# Lgr5-high stem cells versus Lgr5-low progenitors from mouse small intestinal crypts (rows 1–358 of 1075)

In Lgr5 reporter mice, cells with high reporter signal are the intestinal stem cells. Cells with low signal are mostly early progenitors starting to differentiate. Both populations were sorted from small intestinal crypts of mice of several ages and both sexes.

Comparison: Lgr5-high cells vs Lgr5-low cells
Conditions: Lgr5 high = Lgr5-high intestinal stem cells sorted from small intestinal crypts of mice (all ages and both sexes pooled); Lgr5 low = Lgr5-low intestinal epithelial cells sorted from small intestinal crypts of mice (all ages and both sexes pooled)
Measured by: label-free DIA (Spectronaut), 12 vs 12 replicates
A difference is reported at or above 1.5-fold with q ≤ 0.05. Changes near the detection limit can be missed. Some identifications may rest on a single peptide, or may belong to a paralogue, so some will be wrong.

Of 4743 proteins compared, 482 were higher and 593 lower in “Lgr5 high” than in “Lgr5 low”.

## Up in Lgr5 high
symbol	description	fold	consistent replicates	q
Romo1	Reactive oxygen species modulator 1	23-fold	6/6	1e-06
Tmem97	Sigma intracellular receptor 2	19-fold	2/2	0.02
Defa29	Alpha-defensin 29	17-fold	12/12	4e-08
Abhd10	Palmitoyl-protein thioesterase ABHD10, mitochondrial	11-fold	4/4	7e-05
Elf3	ETS-related transcription factor Elf-3	8.8-fold	10/12	0.0005
Dynll1	Dynein light chain 1, cytoplasmic	8.5-fold	3/3	0.001
Gnb3	Guanine nucleotide-binding protein G(I)/G(S)/G(T) subunit beta-3	6.5-fold	10/10	4e-05
Defa1	Alpha-defensin 1	6.3-fold	12/12	5e-07
Sypl1	Synaptophysin-like protein 1	5.8-fold	12/12	9e-08
Actr1a	Alpha-centractin	5.6-fold	12/12	4e-08
Atp6v0c	V-type proton ATPase 16 kDa proteolipid subunit c	5.6-fold	2/2	0.007
Marcksl1	MARCKS-related protein	5.5-fold	12/12	2e-05
Hmgn1	Non-histone chromosomal protein HMG-14	5.2-fold	12/12	3e-07
Svil	Supervillin	5.2-fold	9/9	3e-05
Slc25a42	Mitochondrial coenzyme A transporter SLC25A42	4.8-fold	12/12	7e-05
Tmem258	Dolichyl-diphosphooligosaccharide--protein glycosyltransferase subunit TMEM258	4.8-fold	6/6	2e-05
Olfm4	Olfactomedin-4	4.5-fold	12/12	4e-08
Tut1	Speckle targeted PIP5K1A-regulated poly(A) polymerase	4.4-fold	11/12	0.0003
Trim24	Transcription intermediary factor 1-alpha	4.4-fold	11/11	1e-06
Pkig	cAMP-dependent protein kinase inhibitor gamma	4-fold	9/9	0.0001
Tlr13	Toll-like receptor 13	3.9-fold	8/8	0.0004
Tspan7	Tetraspanin-7	3.8-fold	4/4	0.01
Ogfr	Opioid growth factor receptor	3.7-fold	12/12	5e-06
Cd81	CD81 antigen	3.6-fold	12/12	9e-05
mt-Nd3	NADH-ubiquinone oxidoreductase chain 3	3.6-fold	11/11	4e-06
Tubb6	Tubulin beta-6 chain	3.5-fold	12/12	5e-05
Naf1	H/ACA ribonucleoprotein complex non-core subunit NAF1	3.5-fold	4/4	0.003
Dbr1	Lariat debranching enzyme	3.5-fold	3/3	0.0003
Sdhaf4	Succinate dehydrogenase assembly factor 4, mitochondrial	3.4-fold	12/12	1e-06
Plpp6	Polyisoprenoid diphosphate/phosphate phosphohydrolase PLPP6	3.4-fold	4/4	0.005
Eif1a	Eukaryotic translation initiation factor 1A	3.4-fold	12/12	1e-06
Ifitm2	Interferon-induced transmembrane protein 2	3.4-fold	12/12	3e-06
Papola	Poly(A) polymerase alpha	3.3-fold	12/12	6e-08
Map3k21	Mitogen-activated protein kinase kinase kinase 21	3.3-fold	5/6	0.005
Fxyd3	FXYD domain-containing ion transport regulator 3	3.3-fold	7/7	0.0002
Eif4ebp2	Eukaryotic translation initiation factor 4E-binding protein 2	3.2-fold	11/12	3e-05
Dcaf8	DDB1- and CUL4-associated factor 8	3.2-fold	10/10	8e-06
Gmnn	Geminin	3.2-fold	12/12	4e-06
Soat1	Sterol O-acyltransferase 1	3.2-fold	12/12	4e-08
Basp1	Brain acid soluble protein 1	3-fold	12/12	4e-07
Stmn2	Stathmin-2	3-fold	12/12	1e-07
Q3TQI7	Splicing factor C9orf78 homolog	3-fold	10/10	0.0002
Q9CQ90	Uncharacterized protein C9orf85 homolog	3-fold	5/5	0.0006
Ptms	Parathymosin	3-fold	10/11	0.002
Hsbp1	Heat shock factor-binding protein 1	3-fold	11/12	5e-05
Pola2	DNA polymerase alpha subunit B	2.9-fold	10/11	0.003
Rnf114	E3 ubiquitin-protein ligase RNF114	2.9-fold	11/11	1e-06
P01638	Ig kappa chain V-V region L6	2.9-fold	8/8	0.003
Kctd16	BTB/POZ domain-containing protein KCTD16	2.9-fold	10/11	0.004
Scamp4	Secretory carrier-associated membrane protein 4	2.9-fold	12/12	7e-07
Fyb1	FYN-binding protein 1	2.9-fold	12/12	3e-06
Ube2z	Ubiquitin-conjugating enzyme E2 Z	2.9-fold	6/6	7e-05
Gemin2	Gem-associated protein 2	2.9-fold	12/12	2e-06
Magoh	Protein mago nashi homolog	2.8-fold	12/12	1e-05
Zfpl1	Zinc finger protein-like 1	2.8-fold	10/12	0.0004
Rpl39	Large ribosomal subunit protein eL39	2.8-fold	12/12	1e-07
Gcsh	Glycine cleavage system H protein, mitochondrial	2.8-fold	12/12	3e-07
Sfxn2	Sideroflexin-2	2.8-fold	2/2	0.02
Cnbp	CCHC-type zinc finger nucleic acid binding protein	2.7-fold	12/12	1e-06
Twf2	Twinfilin-2	2.7-fold	12/12	3e-06
Sorbs2	Sorbin and SH3 domain-containing protein 2	2.7-fold	12/12	7e-07
Parp2	Poly [ADP-ribose] polymerase 2	2.7-fold	12/12	3e-07
Usp54	Ubiquitin carboxyl-terminal hydrolase 54	2.6-fold	7/7	0.005
Slc12a2	Solute carrier family 12 member 2	2.6-fold	12/12	1e-07
Bud23	18S rRNA (guanine-N(7))-methyltransferase	2.6-fold	11/11	0.002
Med28	Mediator of RNA polymerase II transcription subunit 28	2.6-fold	3/3	0.004
Gmeb2	Glucocorticoid modulatory element-binding protein 2	2.6-fold	2/2	0.02
Noxa1	NADPH oxidase activator 1	2.6-fold	8/10	0.003
Rnase1	Ribonuclease pancreatic	2.6-fold	12/12	9e-07
Diaph2	Protein diaphanous homolog 2	2.6-fold	3/3	0.003
Aurkb	Aurora kinase B	2.5-fold	12/12	5e-07
Pcid2	PCI domain-containing protein 2	2.5-fold	11/12	2e-05
Hmgn5	High mobility group nucleosome-binding domain-containing protein 5	2.5-fold	12/12	1e-06
Defa3/Defa8	Alpha-defensin 3	2.5-fold	12/12	2e-05
Rpp40	Ribonuclease P protein subunit p40	2.5-fold	5/6	0.01
Smarca1	SWI/SNF-related matrix-associated actin-dependent regulator of chromatin subfamily A member 1	2.5-fold	12/12	5e-05
RO60	RNA-binding protein Ro60	2.5-fold	7/8	0.01
Cbx3	Chromobox protein homolog 3	2.5-fold	12/12	2e-07
Kif2c	Kinesin-like protein KIF2C	2.5-fold	9/10	0.01
Ptpn23	Tyrosine-protein phosphatase non-receptor type 23	2.5-fold	5/5	0.0008
Hdgf	Hepatoma-derived growth factor	2.5-fold	12/12	8e-07
Znf706	Zinc finger protein 706	2.5-fold	12/12	2e-05
Ppp1r1b	Protein phosphatase 1 regulatory subunit 1B	2.4-fold	12/12	3e-07
Arl8a	ADP-ribosylation factor-like protein 8A	2.4-fold	11/12	0.0001
Kif20a	Kinesin-like protein KIF20A	2.4-fold	12/12	1e-06
Alox5ap	Arachidonate 5-lipoxygenase-activating protein	2.4-fold	12/12	1e-05
Sdhd	Succinate dehydrogenase [ubiquinone] cytochrome b small subunit, mitochondrial	2.4-fold	12/12	1e-05
Cd63	CD63 antigen	2.4-fold	12/12	7e-07
Pcna	Proliferating cell nuclear antigen	2.4-fold	12/12	7e-07
Cdc40	Pre-mRNA-processing factor 17	2.3-fold	11/12	6e-06
Ptpn12	Tyrosine-protein phosphatase non-receptor type 12	2.3-fold	12/12	2e-06
Smap	Small acidic protein	2.3-fold	11/11	2e-07
Stmn1	Stathmin	2.3-fold	12/12	1e-07
Mtif3	Translation initiation factor IF-3, mitochondrial	2.3-fold	3/3	0.009
Ubr7	Putative E3 ubiquitin-protein ligase UBR7	2.3-fold	12/12	3e-06
Coa5	Cytochrome c oxidase assembly factor 5	2.3-fold	11/11	1e-05
Pars2	Probable proline--tRNA ligase, mitochondrial	2.3-fold	12/12	1e-06
Prpf38b	Pre-mRNA-splicing factor 38B	2.3-fold	12/12	2e-07
Ppwd1	Peptidylprolyl isomerase domain and WD repeat-containing protein 1	2.3-fold	12/12	8e-06
Slx9	Ribosome biogenesis protein SLX9 homolog	2.3-fold	5/5	0.006
Cbx1	Chromobox protein homolog 1	2.3-fold	12/12	2e-07
Snrpf	Small nuclear ribonucleoprotein F	2.3-fold	12/12	3e-07
Tmsb10	Thymosin beta-10	2.3-fold	12/12	9e-07
Arpp19	cAMP-regulated phosphoprotein 19	2.3-fold	12/12	6e-06
Slbp	Histone RNA hairpin-binding protein	2.3-fold	12/12	5e-07
Max	Protein max	2.3-fold	12/12	6e-06
Bub1b	Mitotic checkpoint serine/threonine-protein kinase BUB1 beta	2.3-fold	10/12	0.02
Coa6	Cytochrome c oxidase assembly factor 6 homolog	2.3-fold	10/10	5e-05
Mta1	Metastasis-associated protein MTA1	2.3-fold	12/12	4e-05
Snrpb2	U2 small nuclear ribonucleoprotein B''	2.3-fold	12/12	4e-06
Cbx2	Chromobox protein homolog 2	2.2-fold	12/12	1e-06
Commd5	COMM domain-containing protein 5	2.2-fold	3/3	0.002
Fastkd5	FAST kinase domain-containing protein 5, mitochondrial	2.2-fold	12/12	3e-06
Triap1	TP53-regulated inhibitor of apoptosis 1	2.2-fold	12/12	0.0002
Rpa2	Replication protein A 32 kDa subunit	2.2-fold	12/12	3e-05
Foxred1	FAD-dependent oxidoreductase domain-containing protein 1	2.2-fold	12/12	7e-07
Mphosph6	M-phase phosphoprotein 6	2.2-fold	11/11	8e-06
Tspo	Translocator protein	2.2-fold	10/10	0.0003
Ilk	Scaffold protein ILK	2.2-fold	12/12	1e-07
Ptma	Prothymosin alpha	2.2-fold	12/12	1e-06
Thoc5	THO complex subunit 5 homolog	2.2-fold	12/12	0.0006
Yap1	Transcriptional coactivator YAP1	2.2-fold	12/12	1e-05
Clic6	Chloride intracellular channel protein 6	2.2-fold	12/12	8e-07
Znf787	Zinc finger protein 787	2.2-fold	12/12	2e-05
Grn	Progranulin	2.2-fold	11/11	1e-05
Bola2	BolA-like protein 2	2.2-fold	12/12	1e-06
Morf4l1	Mortality factor 4-like protein 1	2.2-fold	11/11	3e-05
Engase	Cytosolic endo-beta-N-acetylglucosaminidase	2.2-fold	12/12	1e-07
Mfsd10	Major facilitator superfamily domain-containing protein 10	2.2-fold	12/12	5e-05
Znf280c	Zinc finger protein 280C	2.1-fold	11/11	8e-06
Riox2	Ribosomal oxygenase 2	2.1-fold	11/12	0.0001
Psmf1	Proteasome inhibitor PI31 subunit	2.1-fold	12/12	2e-06
Hopx	Homeodomain-only protein	2.1-fold	11/12	0.0008
Lsm7	U6 snRNA-associated Sm-like protein LSm7	2.1-fold	11/12	0.001
Spryd4	SPRY domain-containing protein 4	2.1-fold	10/12	0.0002
Ddx51	ATP-dependent RNA helicase DDX51	2.1-fold	12/12	4e-07
Mcrip1	Mapk-regulated corepressor-interacting protein 1	2.1-fold	12/12	0.0004
Q8BGC1	UPF0489 protein C5orf22 homolog	2.1-fold	12/12	4e-05
Itga1	Integrin alpha-1	2.1-fold	12/12	7e-06
Ca9	Carbonic anhydrase 9	2.1-fold	11/12	0.0005
Erbb2	Receptor tyrosine-protein kinase erbB-2	2.1-fold	4/4	0.003
Smoc2	SPARC-related modular calcium-binding protein 2	2.1-fold	12/12	3e-07
Pclaf	PCNA-associated factor	2.1-fold	12/12	1e-07
Ctnnbip1	Beta-catenin-interacting protein 1	2.1-fold	5/5	0.006
Kat8	Histone acetyltransferase KAT8	2.1-fold	6/6	0.003
Tsr2	Pre-rRNA-processing protein TSR2 homolog	2.1-fold	12/12	1e-06
Ctsa	Lysosomal protective protein	2.1-fold	12/12	1e-06
Dap	Death-associated protein 1	2.1-fold	11/12	7e-05
Sun1	SUN domain-containing protein 1	2.1-fold	11/12	0.002
Fads1	Acyl-CoA (8-3)-desaturase	2.1-fold	12/12	6e-08
Smarcad1	SWI/SNF-related matrix-associated actin-dependent regulator of chromatin subfamily A containing DEAD/H box 1	2.1-fold	12/12	8e-05
Edf1	Endothelial differentiation-related factor 1	2.1-fold	12/12	1e-05
Med19	Mediator of RNA polymerase II transcription subunit 19	2.1-fold	5/5	0.002
Aqp1	Aquaporin-1	2-fold	12/12	6e-07
Ctc1	CST complex subunit CTC1	2-fold	12/12	3e-07
Rbbp9	Serine hydrolase RBBP9	2-fold	12/12	4e-06
Noc4l	Nucleolar complex protein 4 homolog	2-fold	12/12	1e-06
Uqcr11	Cytochrome b-c1 complex subunit 10	2-fold	12/12	0.0003
Nbea	Neurobeachin	2-fold	8/8	0.001
Mnat1	CDK-activating kinase assembly factor MAT1	2-fold	12/12	9e-06
Pygl	Glycogen phosphorylase, liver form	2-fold	12/12	7e-05
Adi1	Acireductone dioxygenase	2-fold	12/12	9e-07
Smyd2	N-lysine methyltransferase SMYD2	2-fold	12/12	2e-05
Elp3	Elongator complex protein 3	2-fold	12/12	8e-08
Ugt1a2	UDP-glucuronosyltransferase 1-2	2-fold	11/11	7e-06
Atp5mj	ATP synthase F(0) complex subunit j, mitochondrial	2-fold	12/12	3e-07
Chtop	Chromatin target of PRMT1 protein	2-fold	12/12	2e-06
Nsrp1	Nuclear speckle splicing regulatory protein 1	2-fold	12/12	1e-06
Tubb2b	Tubulin beta-2B chain	2-fold	12/12	8e-07
Nbn	Nibrin	2-fold	11/12	4e-05
Ezh2	Histone-lysine N-methyltransferase EZH2	2-fold	10/12	0.002
Ensa	Alpha-endosulfine	2-fold	12/12	9e-06
Csrp2	Cysteine and glycine-rich protein 2	2-fold	12/12	3e-07
Ascc3	Activating signal cointegrator 1 complex subunit 3	2-fold	11/12	0.0001
Mrtfb	Myocardin-related transcription factor B	2-fold	12/12	1e-06
Cbx5	Chromobox protein homolog 5	2-fold	12/12	3e-07
Nup37	Nucleoporin Nup37	2-fold	12/12	1e-06
Cdc26	Anaphase-promoting complex subunit CDC26	2-fold	12/12	3e-06

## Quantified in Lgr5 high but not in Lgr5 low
gene	protein	replicates detected
Ecd	Protein ecdysoneless homolog	10/12

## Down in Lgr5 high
gene name	protein	fold	consistent replicates	q
Rbp2	Retinol-binding protein 2	11-fold	12/12	3e-07
Wwc2	Protein WWC2	9.6-fold	2/2	0.002
Gsta1	Glutathione S-transferase A1	9.3-fold	12/12	3e-07
Papss2	Bifunctional 3'-phosphoadenosine 5'-phosphosulfate synthase 2	8.4-fold	12/12	1e-06
Ggt1	Glutathione hydrolase 1 proenzyme	8.4-fold	3/3	0.0003
Gda	Guanine deaminase	8.4-fold	12/12	3e-07
Gpt	Alanine aminotransferase 1	8.1-fold	12/12	3e-07
Cyp3a11	Cytochrome P450 3A11	7.2-fold	12/12	1e-06
Aldh1a1	Aldehyde dehydrogenase 1A1	7.1-fold	12/12	3e-07
Rab3c	Ras-related protein Rab-3C	6.8-fold	4/4	0.0009
Fabp1	Fatty acid-binding protein, liver	6.3-fold	12/12	3e-07
Cyp2d26	Cytochrome P450 2D26	5.8-fold	12/12	8e-07
Krt20	Keratin, type I cytoskeletal 20	5.7-fold	12/12	2e-07
Hkdc1	Hexokinase HKDC1	5.7-fold	12/12	1e-06
Ugt2b17	UDP-glucuronosyltransferase 2B17	5.5-fold	6/6	7e-05
Sct	Secretin	5.4-fold	3/3	0.02
Cyp2b10	Cytochrome P450 2B10	5.3-fold	12/12	1e-06
Chmp2a	Charged multivesicular body protein 2a	5.2-fold	12/12	2e-06
Fgd4	FYVE, RhoGEF and PH domain-containing protein 4	5.2-fold	8/8	1e-05
Hpgd	15-hydroxyprostaglandin dehydrogenase [NAD(+)]	4.9-fold	12/12	5e-07
Mttp	Microsomal triglyceride transfer protein large subunit	4.8-fold	12/12	2e-07
Srxn1	Sulfiredoxin-1	4.7-fold	12/12	1e-06
Mrps18a	Large ribosomal subunit protein mL66	4.7-fold	12/12	3e-07
Lgals3	Galectin-3	4.7-fold	12/12	8e-08
Rusf1	RUS family member 1	4.5-fold	11/12	0.001
Sult2b1	Sulfotransferase 2B1	4.5-fold	12/12	7e-07
Cyp3a13	Cytochrome P450 3A13	4.5-fold	12/12	7e-07
Pdzk1	Na(+)/H(+) exchange regulatory cofactor NHE-RF3	4.5-fold	12/12	2e-07
Mpp1	55 kDa erythrocyte membrane protein	4.5-fold	12/12	2e-07
Tubb3	Tubulin beta-3 chain	4.4-fold	9/11	0.0007
Acsl5	Long-chain-fatty-acid--CoA ligase 5	4.4-fold	12/12	3e-07
Akr1b7	Aldo-keto reductase family 1 member B7	4.4-fold	12/12	2e-06
Xdh	Xanthine dehydrogenase/oxidase	4.4-fold	12/12	3e-07
Fbh1	F-box DNA helicase 1	4.4-fold	12/12	6e-08
Stom	Stomatin	4.3-fold	10/10	1e-05
Aldh1a7	Aldehyde dehydrogenase, cytosolic 1	4.3-fold	6/7	0.001
Cyp3a25	Cytochrome P450 3A25	4.2-fold	12/12	1e-06
St3gal4	CMP-N-acetylneuraminate-beta-galactosamide-alpha-2,3-sialyltransferase 4	4.1-fold	12/12	3e-07
Arg2	Arginase-2, mitochondrial	4.1-fold	12/12	2e-07
Mvb12a	Multivesicular body subunit 12A	4.1-fold	6/6	0.0001
Cndp2	Cytosolic non-specific dipeptidase	4-fold	12/12	1e-07
Fabp6	Gastrotropin	4-fold	12/12	2e-05
Cd44	CD44 antigen	3.9-fold	12/12	1e-06
Cyp4v2	Cytochrome P450 4V2	3.9-fold	12/12	1e-07
Me1	NADP-dependent malic enzyme	3.9-fold	11/11	2e-06
Apoa4	Apolipoprotein A-IV	3.9-fold	12/12	1e-06
Hsd17b2	Estradiol 17-beta-dehydrogenase 2	3.8-fold	12/12	1e-05
Dab1	Disabled homolog 1	3.8-fold	12/12	4e-07
Ifit1	Antiviral innate immune response effector IFIT1	3.8-fold	12/12	1e-06
Enpep	Glutamyl aminopeptidase	3.7-fold	12/12	2e-06
Abcg8	ATP-binding cassette sub-family G member 8	3.7-fold	9/9	3e-05
Iap	Intestinal-type alkaline phosphatase	3.7-fold	12/12	1e-06
Fmo5	Flavin-containing monooxygenase 5	3.7-fold	12/12	2e-06
Scin	Scinderin	3.7-fold	12/12	2e-06
S100a10	Protein S100-A10	3.7-fold	12/12	5e-06
Rtkn	Rhotekin	3.7-fold	9/11	0.006
Cbfb	Core-binding factor subunit beta	3.7-fold	8/8	1e-05
Khk	Ketohexokinase	3.6-fold	12/12	1e-06
Gsta4	Glutathione S-transferase A4	3.6-fold	12/12	1e-06
Cyp2b19	Cytochrome P450 2B19	3.6-fold	12/12	6e-06
Stxbp1	Syntaxin-binding protein 1	3.6-fold	4/4	0.006
Adam24	Disintegrin and metalloproteinase domain-containing protein 24	3.6-fold	6/8	0.01
Gng12	Guanine nucleotide-binding protein G(I)/G(S)/G(O) subunit gamma-12	3.5-fold	12/12	2e-06
Sult1b1	Sulfotransferase 1B1	3.5-fold	12/12	3e-07
Gk	Glycerol kinase	3.5-fold	12/12	4e-07
Mmp14	Matrix metalloproteinase-14	3.5-fold	9/9	0.0004
Dpep1	Dipeptidase 1	3.5-fold	12/12	5e-06
Anxa2	Annexin A2	3.5-fold	12/12	8e-08
Rbp7	Retinoid-binding protein 7	3.4-fold	5/6	0.003
Fancd2	Fanconi anemia group D2 protein homolog	3.4-fold	12/12	4e-07
Chp2	Calcineurin B homologous protein 2	3.4-fold	7/7	0.0003
Tubal3	Tubulin alpha chain-like 3	3.4-fold	3/3	0.0007
Naaladl1	Aminopeptidase NAALADL1	3.4-fold	12/12	3e-06
Lats1	Serine/threonine-protein kinase LATS1	3.4-fold	6/6	0.003
Slc5a1	Sodium/glucose cotransporter 1	3.4-fold	11/12	6e-05
Spag9	C-Jun-amino-terminal kinase-interacting protein 4	3.3-fold	6/6	6e-05
Piezo2	Piezo-type mechanosensitive ion channel component 2	3.3-fold	10/12	0.0005
Abcb11	Bile salt export pump	3.3-fold	12/12	2e-06
Ca1	Carbonic anhydrase 1	3.3-fold	5/5	0.0001
Pglyrp1	Peptidoglycan recognition protein 1	3.3-fold	12/12	4e-06
Arhgap45	Rho GTPase-activating protein 45	3.3-fold	8/8	7e-05
Bcl2l15	Bcl-2-like protein 15	3.3-fold	9/9	3e-05
Mep1b	Meprin A subunit beta	3.3-fold	12/12	6e-06
Ms4a10	Membrane-spanning 4-domains subfamily A member 10	3.2-fold	6/6	0.0007
Scgn	Secretagogin	3.2-fold	11/12	0.0004
Pls1	Plastin-1	3.2-fold	12/12	2e-07
Slc9a3	Sodium/hydrogen exchanger 3	3.2-fold	5/6	0.02
Arln	Sarcoplasmic/endoplasmic reticulum calcium ATPase regulator ARLN	3.2-fold	8/8	9e-05
Hsd3b3	3 beta-hydroxysteroid dehydrogenase/Delta 5-->4-isomerase type 3	3.2-fold	11/11	2e-05
Slc27a4	Long-chain fatty acid transport protein 4	3.2-fold	12/12	8e-07
S100g	Protein S100-G	3.2-fold	10/12	0.001
Iqgap2	Ras GTPase-activating-like protein IQGAP2	3.1-fold	12/12	3e-07
Aspa	Aspartoacylase	3.1-fold	8/8	2e-05
Cyp2c55	Cytochrome P450 2C55	3.1-fold	12/12	4e-06
Lpgat1	Acyl-CoA:lysophosphatidylglycerol acyltransferase 1	3.1-fold	12/12	5e-06
Anpep	Aminopeptidase N	3.1-fold	12/12	4e-06
Slc51b	Organic solute transporter subunit beta	3.1-fold	12/12	9e-06
Slc6a19	Sodium-dependent neutral amino acid transporter B(0)AT1	3-fold	12/12	5e-06
Upp2	Uridine phosphorylase 2	3-fold	7/8	0.02
Slc16a10	Monocarboxylate transporter 10	3-fold	7/7	0.0001
Entpd5	Ectonucleoside triphosphate diphosphohydrolase 5	3-fold	12/12	5e-07
Smim24	Small integral membrane protein 24	3-fold	12/12	3e-05
Ern2	Serine/threonine-protein kinase/endoribonuclease IRE2	2.9-fold	12/12	2e-05
Pepd	Xaa-Pro dipeptidase	2.9-fold	12/12	2e-07
Dhrs1	Dehydrogenase/reductase SDR family member 1	2.9-fold	12/12	1e-06
Sec23a	Protein transport protein Sec23A	2.9-fold	12/12	4e-07
Slc25a45	Solute carrier family 25 member 45	2.9-fold	12/12	4e-05
Gimd1	GTPase IMAP family member GIMD1	2.9-fold	10/11	0.0001
Ces2e	Pyrethroid hydrolase Ces2e	2.9-fold	12/12	3e-06
Ace	Angiotensin-converting enzyme	2.9-fold	12/12	3e-06
Aldh4a1	Delta-1-pyrroline-5-carboxylate dehydrogenase, mitochondrial	2.9-fold	12/12	3e-07
Acox1	Peroxisomal acyl-coenzyme A oxidase 1	2.9-fold	12/12	3e-07
Q9CYS6	Uncharacterized protein C2orf72 homolog	2.9-fold	7/8	0.0008
Fabp2	Fatty acid-binding protein, intestinal	2.8-fold	12/12	7e-06
Ephx2	Bifunctional epoxide hydrolase 2	2.8-fold	11/12	7e-06
Pbxip1	Pre-B-cell leukemia transcription factor-interacting protein 1	2.8-fold	11/11	2e-07
Gpat3	Glycerol-3-phosphate acyltransferase 3	2.8-fold	12/12	2e-06
Nherf4	Na(+)/H(+) exchange regulatory cofactor NHE-RF4	2.8-fold	7/7	0.0002
Vim	Vimentin	2.8-fold	12/12	5e-06
Mogat2	2-acylglycerol O-acyltransferase 2	2.8-fold	10/12	7e-05
Iyd	Iodotyrosine deiodinase 1	2.8-fold	11/12	0.0003
Heph	Hephaestin	2.8-fold	12/12	7e-07
Tbcel	Tubulin-specific chaperone cofactor E-like protein	2.8-fold	6/6	0.0001
Upp1	Uridine phosphorylase 1	2.7-fold	12/12	8e-07
Nherf1	Na(+)/H(+) exchange regulatory cofactor NHE-RF1	2.7-fold	12/12	6e-07
Ckmt1	Creatine kinase U-type, mitochondrial	2.7-fold	12/12	6e-08
Cox7a1	Cytochrome c oxidase subunit 7A1, mitochondrial	2.7-fold	12/12	7e-07
Glod5	Glyoxalase domain-containing protein 5	2.7-fold	12/12	6e-08
Pbld2	Phenazine biosynthesis-like domain-containing protein 2	2.7-fold	12/12	8e-08
Prdx5	Peroxiredoxin-5, mitochondrial	2.7-fold	12/12	8e-08
Slc26a6	Solute carrier family 26 member 6	2.7-fold	11/11	2e-05
Rxra	Retinoic acid receptor RXR-alpha	2.7-fold	6/6	0.0001
Asb6	Ankyrin repeat and SOCS box protein 6	2.7-fold	10/10	1e-05
Sirt5	NAD-dependent protein deacylase sirtuin-5, mitochondrial	2.7-fold	2/2	0.05
Exoc3l4	Exocyst complex component 3-like protein 4	2.7-fold	10/12	0.0003
Ca2	Carbonic anhydrase 2	2.7-fold	12/12	0.0004
Gstm3	Glutathione S-transferase Mu 3	2.6-fold	12/12	6e-06
Dnajc17	DnaJ homolog subfamily C member 17	2.6-fold	10/10	9e-06
Slc15a1	Solute carrier family 15 member 1	2.6-fold	12/12	3e-06
Clic5	Chloride intracellular channel protein 5	2.6-fold	12/12	0.0001
Tax1bp3	Tax1-binding protein 3	2.6-fold	12/12	4e-07
Trim31	E3 ubiquitin-protein ligase TRIM31	2.6-fold	12/12	2e-07
Mep1a	Meprin A subunit alpha	2.5-fold	7/7	0.0001
Dhrs11	Dehydrogenase/reductase SDR family member 11	2.5-fold	12/12	4e-07
Ugdh	UDP-glucose 6-dehydrogenase	2.5-fold	12/12	1e-06
Sdcbp2	Syntenin-2	2.5-fold	12/12	3e-07
Sec14l2	SEC14-like protein 2	2.5-fold	12/12	6e-06
Anxa13	Annexin A13	2.5-fold	12/12	1e-07
Usp16	Ubiquitin carboxyl-terminal hydrolase 16	2.5-fold	8/8	7e-05
Rdh7	Retinol dehydrogenase 7	2.5-fold	12/12	5e-06
Zg16	Zymogen granule membrane protein 16	2.5-fold	12/12	2e-06
Galnt5	Polypeptide N-acetylgalactosaminyltransferase 5	2.5-fold	11/11	4e-06
Slc43a2	Large neutral amino acids transporter small subunit 4	2.5-fold	12/12	6e-05
Gsdmc2	Gasdermin-C2	2.5-fold	11/11	0.0007
Coro2a	Coronin-2A	2.5-fold	12/12	1e-06
Ces2a	Pyrethroid hydrolase Ces2a	2.5-fold	12/12	3e-06
Ces1e	Carboxylesterase 1E	2.5-fold	12/12	2e-06
Reg3b	Regenerating islet-derived protein 3-beta	2.4-fold	9/9	6e-05
Apoa1	Apolipoprotein A-I	2.4-fold	12/12	1e-05
Nek3	Serine/threonine-protein kinase Nek3	2.4-fold	5/6	0.003
Heatr5a	HEAT repeat-containing protein 5A	2.4-fold	10/12	0.0005
Tmem120a	Transmembrane protein 120A	2.4-fold	11/12	0.002
C2cd2l	Phospholipid transfer protein C2CD2L	2.4-fold	11/11	3e-06
Retsat	All-trans-retinol 13,14-reductase	2.4-fold	12/12	1e-06
Npc1l1	NPC1-like intracellular cholesterol transporter 1	2.4-fold	11/12	3e-05
Hectd3	E3 ubiquitin-protein ligase HECTD3	2.4-fold	12/12	3e-07
Sh3rf1	E3 ubiquitin-protein ligase SH3RF1	2.4-fold	9/10	0.0001
Gip	Gastric inhibitory polypeptide	2.4-fold	11/12	0.0002
Chp1	Calcineurin B homologous protein 1	2.4-fold	12/12	4e-08
Bet1	BET1 homolog	2.4-fold	11/12	0.0001
Nmes1	Normal mucosa of esophagus-specific gene 1 protein	2.4-fold	12/12	8e-06
Scg3	Secretogranin-3	2.4-fold	9/10	0.004
Crabp1	Cellular retinoic acid-binding protein 1	2.4-fold	5/5	0.002
Aldob	Fructose-bisphosphate aldolase B	2.4-fold	12/12	8e-07
Exoc1	Exocyst complex component 1	2.4-fold	3/3	0.03
Tkfc	Triokinase/FMN cyclase	2.4-fold	12/12	1e-06
Rap1gap	Rap1 GTPase-activating protein 1	2.4-fold	6/6	0.001
Mvp	Major vault protein	2.4-fold	12/12	8e-08

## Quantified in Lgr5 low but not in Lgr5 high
gene	description	replicates detected
Vnn1	Pantetheinase	10/12

Olfactomedin-4 and Ephb2, both crypt-base stem cell markers, are higher in Lgr5-high cells. Lgr5-low cells carry more enterocyte proteins such as Fabp1, Rbp2, Krt20, Mttp and several cytochromes P450, plus the gut hormones secretin and cholecystokinin, reflecting early absorptive and enteroendocrine differentiation. The higher alpha-defensins in the Lgr5-high fraction likely come from adjacent Paneth cells sorted along with stem cells.